# Signal-induced proliferation-associated 1-like protein 2 (Sipa1l2) in Mus musculus

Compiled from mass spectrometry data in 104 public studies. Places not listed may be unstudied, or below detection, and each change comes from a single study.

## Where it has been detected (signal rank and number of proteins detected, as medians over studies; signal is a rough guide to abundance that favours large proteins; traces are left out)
glomeruli [#2000 of 9700 (1 study)]
cortical neurons (Mus musculus with West Nile virus) [#2000 of 4800 (1 study)]
cortical neurons [#2600 of 6500 (4 studies, 2100 to 3300)]
MIN6 cells [#3200 of 8300 (1 study)]
cortical GFP-negative cells [#2400 of 4700 (1 study)]
brain [#3000 of 6900 (9 studies, middle half 2900 to 3700)]
heart [#2600 of 5400 (2 studies, 1900 to 3400)]
thoracic aorta [#3300 of 7900 (1 study)]
glomerular endothelial cells [#2300 of 4000 (1 study)]
MH22a cells [#3000 of 6300 (1 study)]
kidney glomerulus [#3500 of 8800 (1 study)]
thalamus [#3600 of 8800 (1 study)]
bone marrow-derived macrophages [#3400 of 7800 (1 study)]
NSC-34 cells [#3000 of 6300 (1 study)]
microglia [#3300 of 6700 (6 studies, 2600 to 4600)]
striatum [#3600 of 7800 (3 studies, 2800 to 4500)]
ML-1 cells [#3400 of 7000 (1 study)]
brain endothelial cells [#3700 of 7200 (1 study)]
cultured microglia [#3700 of 7000 (1 study)]
embryonic stem cells [#3700 of 6600 (6 studies, 1500 to 4600)]
Neuro-2a cells [#3900 of 7200 (2 studies, 3700 to 4000)]
forebrain [#4000 of 7600 (1 study)]
cerebral cortex [#3900 of 6900 (4 studies, 3200 to 4500)]
testis [#4200 of 8300 (2 studies, 4000 to 4500)]
cortical astrocytes [#3800 of 6500 (1 study)]
embryonic cerebral cortex [#3600 of 5300 (1 study)]
glomerulus [#3900 of 6300 (3 studies, 2500 to 4100)]
Hepa 1-6 cells [#4300 of 7800 (1 study)]
hippocampus [#3800 of 5900 (10 studies, middle half 2100 to 4300)]
prefrontal cortex [#3900 of 6200 (1 study)]
pluripotent stem cells [#4200 of 7000 (1 study)]
lung [#4500 of 7900 (4 studies, 3200 to 5400)]
E0771 cells [#3900 of 6000 (1 study)]
cerebellum [#4200 of 6600 (3 studies, 4200 to 4300)]
NIH-3T3 cells [#4300 of 6800 (1 study)]
round spermatids [#4400 of 7000 (1 study)]
hippocampal neurons [#4700 of 8000 (1 study)]
sciatic nerve [#4500 of 7100 (2 studies, 4200 to 4800)]
retina [#4600 of 7500 (2 studies, 4100 to 5200)]
CD8+ T cells [#5000 of 7700 (1 study)]
primary neurons [#5500 of 9200 (1 study)]
B16-F10 cells [#5000 of 7400 (1 study)]
dorsal root ganglion [#5700 of 8800 (2 studies, 4800 to 6600)]
spinal cord macrophages [#5600 of 8400 (1 study)]

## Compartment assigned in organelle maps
actin-binding proteins [cortical neurons]

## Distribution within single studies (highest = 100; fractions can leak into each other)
cultured microglia 100, microglia 49, BV-2 cells 4

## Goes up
Myc knockout vs control — splenic follicular B cells from mice, sorted and activated in culture with anti-IgM and IL-4 for 24 h — 4.2-fold (n=3)
DSS colitis day 10 vs healthy — decellularized extracellular matrix of colon from mice — 2.1-fold (n=5)
wild-type C. rodentium-attached cells (6 dpi) vs uninfected — EpCAM+ colonic epithelial cells sorted from distal colon of C57BL/6 mice — 1.7-fold (n=3)
CRM12 C. rodentium-attached cells (6 dpi) vs uninfected — EpCAM+ colonic epithelial cells sorted from distal colon of C57BL/6 mice — 1.7-fold (n=3)
2i + LIF medium vs serum + LIF medium — 46C mouse embryonic stem cells — 1.7-fold (n=2)
early pachytene vs zygotene spermatocytes — sorted male germ cells from mouse testis — 2.1-fold (n=3)

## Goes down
FOXO inhibitor vs none, both under mTOR inhibitor for 5 days — single pre-implantation mouse embryos — 1.6-fold (n=4)
48 h of epiblast-like cell induction vs untreated — mouse embryonic stem cells (E14TG2a) differentiated towards epiblast-like cells — 1.8-fold (n=4)
72 h of epiblast-like cell induction vs untreated — mouse embryonic stem cells (E14TG2a) differentiated towards epiblast-like cells — 1.6-fold (n=4)
48 h vs 0 h — mouse embryonic stem cell-derived gastruloids — 1.8-fold (n=3)
72 h vs 0 h — mouse embryonic stem cell-derived gastruloids — quantified only in 0 h (n=3)
96 h vs 0 h — mouse embryonic stem cell-derived gastruloids — 2.1-fold (n=3)
120 h vs 0 h — mouse embryonic stem cell-derived gastruloids — 1.7-fold (n=3)

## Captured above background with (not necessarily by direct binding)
PSD95 turboID vs cytosolic turboID — streptavidin pull-downs of biotinylated proteins from mouse cortical neurons — 2.2-fold (n=2)
Homer1 turboID vs cytosolic turboID — streptavidin pull-downs of biotinylated proteins from mouse cortical neurons — 2.1-fold (n=2)
Myc-BirA*-TRIM9 deltaRING pull-down vs Myc-BirA* alone — streptavidin pull-downs of biotinylated proteins from cultured mouse embryonic cortical neurons — 3.6-fold (n=2)
Myc-BirA*-TRIM67 deltaRING pull-down vs Myc-BirA* alone — streptavidin pull-downs of biotinylated proteins from cultured mouse embryonic cortical neurons — 2.5-fold (n=2)
PSD95 BioID pull-down vs luciferase BioID control — BioID streptavidin pull-downs from cultured mouse cortical neurons — 2.2-fold (n=3)
RHEB BioID pull-down vs luciferase BioID control — BioID streptavidin pull-downs from cultured mouse cortical neurons — 2.4-fold (n=3)
wild-type bait pull-down vs control pull-down — affinity pull-downs from cultured mouse cells — 2.4-fold (n=3)
FLAG-Eif4a2 PTC pull-down vs empty FLAG vector — anti-FLAG pull-downs from Eif4a2-knockout mouse embryonic stem cells — quantified only in Eif4a2 PTC (n=3)
Homer1 intrabody-TurboID vs control TurboID — biotinylated proteins captured from hippocampal CA1 pyramidal neurons of mice — 11-fold (n=4)
PSD-targeted TurboID vs no TurboID — streptavidin pull-downs from somatosensory cortex of Sim1-Cre mice (layer 5 PT neurons) — quantified only in Sim1 PSD (n=2)
KLF5 antibody pull-down vs IgG control — anti-KLF5 and control IgG immunoprecipitations from mouse trophoblast stem cells — quantified only in TSC KLF5 (n=3)

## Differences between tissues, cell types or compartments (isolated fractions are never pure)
brain capillary fraction vs whole brain lysate — Mus musculus — 1.7-fold higher (n=4)
mesangial cells vs endothelial cells — Mus musculus — 1.8-fold lower (n=5)
podocytes vs endothelial cells — Mus musculus — 2.7-fold lower (n=5)

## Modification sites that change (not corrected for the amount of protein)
S1082 phosphorylation (Q80TE4): BCNU and auranofin (2 h) vs untreated, both stimulated with insulin — 3T3-L1 adipocytes differentiated in culture from fibroblasts — 2-fold lower (n=4)
S1082 phosphorylation (Q80TE4): insulin (100 nM, 10 min) vs no insulin, in control cells — mouse 3T3-L1 adipocytes differentiated in culture — 1.5-fold lower (n=6)
S1082 phosphorylation (Q80TE4): dexamethasone vs untreated, both unstimulated — mouse 3T3-L1 adipocytes differentiated in culture — 1.8-fold lower (n=4)
S1082 phosphorylation (Q80TE4): HBSS starvation (1 h) vs fed DMEM, in ULK1-re-expressing cells — ULK1/ULK2 double knockout mouse embryonic fibroblasts — 2.2-fold lower (n=5)
S1082 phosphorylation (Q80TE4): high KCl (56 mM, 5 min) vs low KCl (5.6 mM, 5 min) — cultured hippocampal neurons from mouse embryos (DIV21) — 1.8-fold lower (n=4)
S1245 phosphorylation (Q80TE4): chronic insulin vs untreated, both insulin-stimulated — mouse 3T3-L1 adipocytes differentiated in culture — 1.6-fold higher (n=4)
S1245 phosphorylation (Q80TE4): dexamethasone vs untreated, both insulin-stimulated — mouse 3T3-L1 adipocytes differentiated in culture — 1.6-fold lower (n=4)
S1406 phosphorylation (Q80TE4): chronic insulin vs untreated, both insulin-stimulated — mouse 3T3-L1 adipocytes differentiated in culture — 1.6-fold higher (n=4)
S1406 phosphorylation (Q80TE4): dexamethasone vs untreated, both insulin-stimulated — mouse 3T3-L1 adipocytes differentiated in culture — 1.6-fold lower (n=4)
S1406 phosphorylation (Q80TE4): dexamethasone vs untreated, both unstimulated — mouse 3T3-L1 adipocytes differentiated in culture — 1.7-fold lower (n=4)
S1461 phosphorylation (Q80TE4): insulin (100 nM, 10 min) vs no insulin, in control cells — mouse 3T3-L1 adipocytes differentiated in culture — 3.7-fold higher (n=6)
S1461 phosphorylation (Q80TE4): insulin (100 nM, 10 min) vs no insulin, in chronic insulin-treated cells — mouse 3T3-L1 adipocytes differentiated in culture — 2.3-fold higher (n=4)
S1461 phosphorylation (Q80TE4): insulin (100 nM, 10 min) vs no insulin, in dexamethasone-treated cells — mouse 3T3-L1 adipocytes differentiated in culture — 3.9-fold higher (n=4)
S1461 phosphorylation (Q80TE4): insulin (100 nM, 10 min) vs no insulin, in TNF-treated cells — mouse 3T3-L1 adipocytes differentiated in culture — 2.1-fold higher (n=4); this study has 5 more such comparisons
S1461 phosphorylation (Q80TE4): HBSS starvation (1 h) vs fed DMEM, in ULK1-re-expressing cells — ULK1/ULK2 double knockout mouse embryonic fibroblasts — 2.1-fold lower (n=5)
S1472 phosphorylation (Q80TE4): BCNU and auranofin (2 h) vs untreated, both stimulated with insulin — 3T3-L1 adipocytes differentiated in culture from fibroblasts — 1.9-fold higher (n=4)
S1472 phosphorylation (Q80TE4): 4OHT induction of cRAF-ErT2 (2 h) vs non-induced, both with DMSO — Erk1-knockout, Erk2-null mouse embryonic stem cells expressing analogue-sensitive Erk2 Q103A and inducible cRAF-ErT2 — 4.2-fold higher (n=3)
S1472 phosphorylation (Q80TE4): 1-NM-PP1 vs DMSO pretreatment, both with 4OHT induction — Erk1-knockout, Erk2-null mouse embryonic stem cells expressing analogue-sensitive Erk2 Q103A and inducible cRAF-ErT2 — 3.1-fold lower (n=3)
S1478 phosphorylation (Q80TE4): chronic insulin vs untreated, both insulin-stimulated — mouse 3T3-L1 adipocytes differentiated in culture — 1.5-fold higher (n=4)
S1478 phosphorylation (Q80TE4): dexamethasone vs untreated, both insulin-stimulated — mouse 3T3-L1 adipocytes differentiated in culture — 1.6-fold lower (n=4)
S1478 phosphorylation (Q80TE4): 450 mOsm/l medium vs 350 mOsm/l control, both at 37 °C — quiescent primary lung fibroblasts from mice, grown to confluence in culture — 1.4-fold higher (n=2)
S1488 phosphorylation (Q80TE4): chronic insulin vs untreated, both insulin-stimulated — mouse 3T3-L1 adipocytes differentiated in culture — 1.9-fold higher (n=4)
S1488 phosphorylation (Q80TE4): dexamethasone vs untreated, both insulin-stimulated — mouse 3T3-L1 adipocytes differentiated in culture — 1.9-fold lower (n=4)
S1488 phosphorylation (Q80TE4): dexamethasone vs untreated, both unstimulated — mouse 3T3-L1 adipocytes differentiated in culture — 2-fold lower (n=4)
S1488 phosphorylation (Q80TE4): HBSS starvation (1 h) vs fed DMEM, in ULK1-re-expressing cells — ULK1/ULK2 double knockout mouse embryonic fibroblasts — 1.6-fold lower (n=5)
S1488 phosphorylation (Q80TE4): 72 h of epiblast-like cell induction vs untreated — mouse embryonic stem cells (E14TG2a) differentiated towards epiblast-like cells — 2.1-fold lower (n=4)
S1488 phosphorylation (Q80TE4): ErbB2 knock-in with ERRα knockout vs wild type — hearts of 15-week-old male FVB mice — 2.3-fold higher (n=5)
S1488 phosphorylation (Q80TE4): 450 mOsm/l medium vs 350 mOsm/l control, both at 37 °C — quiescent primary lung fibroblasts from mice, grown to confluence in culture — 1.4-fold higher (n=2)
S149 phosphorylation (Q80TE4): insulin (100 nM, 10 min) vs no insulin, in control cells — mouse 3T3-L1 adipocytes differentiated in culture — 1.8-fold higher (n=6)
S149 phosphorylation (Q80TE4): insulin (100 nM, 10 min) vs no insulin, in MPQ-treated cells — mouse 3T3-L1 adipocytes differentiated in culture — 1.8-fold higher (n=4)
S149 phosphorylation (Q80TE4): insulin (100 nM, 10 min) vs no insulin, in antimycin A-treated cells — mouse 3T3-L1 adipocytes differentiated in culture — 1.8-fold higher (n=4)
S149 phosphorylation (Q80TE4): dexamethasone vs untreated, both insulin-stimulated — mouse 3T3-L1 adipocytes differentiated in culture — 1.9-fold lower (n=4)
S149 phosphorylation (Q80TE4): antimycin A vs untreated, both insulin-stimulated — mouse 3T3-L1 adipocytes differentiated in culture — 1.6-fold lower (n=4)
S149 phosphorylation (Q80TE4): HBSS starvation (1 h) vs fed DMEM, in ULK1-re-expressing cells — ULK1/ULK2 double knockout mouse embryonic fibroblasts — 1.7-fold lower (n=5)
S149 phosphorylation (Q80TE4): high KCl (56 mM, 5 min) vs low KCl (5.6 mM, 5 min) — cultured hippocampal neurons from mouse embryos (DIV21) — 2.1-fold lower (n=4)
S163 phosphorylation (Q80TE4): BCNU and auranofin (2 h) vs untreated, both stimulated with insulin — 3T3-L1 adipocytes differentiated in culture from fibroblasts — 1.5-fold lower (n=4)
S163 phosphorylation (Q80TE4): dexamethasone vs untreated, both insulin-stimulated — mouse 3T3-L1 adipocytes differentiated in culture — 2.2-fold lower (n=4)
S163 phosphorylation (Q80TE4): dexamethasone vs untreated, both unstimulated — mouse 3T3-L1 adipocytes differentiated in culture — 2.6-fold lower (n=4)
S163 phosphorylation (Q80TE4): TNF vs untreated, both unstimulated — mouse 3T3-L1 adipocytes differentiated in culture — 1.8-fold lower (n=4)
S163 phosphorylation (Q80TE4): HBSS starvation (1 h) vs fed DMEM, in ULK1-re-expressing cells — ULK1/ULK2 double knockout mouse embryonic fibroblasts — 1.6-fold lower (n=5)
S163 phosphorylation (Q80TE4): 72 h of epiblast-like cell induction vs untreated — mouse embryonic stem cells (E14TG2a) differentiated towards epiblast-like cells — 2.8-fold lower (n=4)
S1650 phosphorylation (Q80TE4): dexamethasone vs untreated, both unstimulated — mouse 3T3-L1 adipocytes differentiated in culture — 2.5-fold lower (n=4)
S1650 phosphorylation (Q80TE4): 450 mOsm/l medium vs 350 mOsm/l control, both at 37 °C — quiescent primary lung fibroblasts from mice, grown to confluence in culture — 1.4-fold higher (n=2)
S195 phosphorylation (Q80TE4): HBSS starvation (1 h) vs fed DMEM, in ULK1-re-expressing cells — ULK1/ULK2 double knockout mouse embryonic fibroblasts — 1.6-fold lower (n=5)
S195 phosphorylation (Q80TE4): 72 h of epiblast-like cell induction vs untreated — mouse embryonic stem cells (E14TG2a) differentiated towards epiblast-like cells — 2.7-fold lower (n=4)
S2 phosphorylation (Q80TE4): pilocarpine-induced status epilepticus vs mock treatment, both 4 h after, diazepam given to both — hippocampus of adult male C57BL/6N mice — 1.3-fold higher (n=4)
S366 and/or T368 phosphorylation (Q80TE4): dexamethasone vs untreated, both insulin-stimulated — mouse 3T3-L1 adipocytes differentiated in culture — 2.2-fold lower (n=4)
S380 phosphorylation (Q80TE4): dexamethasone vs untreated, both unstimulated — mouse 3T3-L1 adipocytes differentiated in culture — 2.3-fold lower (n=4)
S380 phosphorylation (Q80TE4): HBSS starvation (1 h) vs fed DMEM, in ULK1-re-expressing cells — ULK1/ULK2 double knockout mouse embryonic fibroblasts — 1.6-fold lower (n=5)
S384 phosphorylation (Q80TE4): TNF vs untreated, both unstimulated — mouse 3T3-L1 adipocytes differentiated in culture — 1.9-fold lower (n=4)
S384 phosphorylation (Q80TE4): 72 h of epiblast-like cell induction vs untreated — mouse embryonic stem cells (E14TG2a) differentiated towards epiblast-like cells — 2-fold lower (n=4)
T1486 phosphorylation (Q80TE4): insulin (100 nM, 10 min) vs no insulin, in MPQ-treated cells — mouse 3T3-L1 adipocytes differentiated in culture — 3.7-fold lower (n=4)
T1653 phosphorylation (Q80TE4): dexamethasone vs untreated, both unstimulated — mouse 3T3-L1 adipocytes differentiated in culture — 2.6-fold lower (n=4)
T196 phosphorylation (Q80TE4): TNF vs untreated, both insulin-stimulated — mouse 3T3-L1 adipocytes differentiated in culture — 3.3-fold lower (n=4)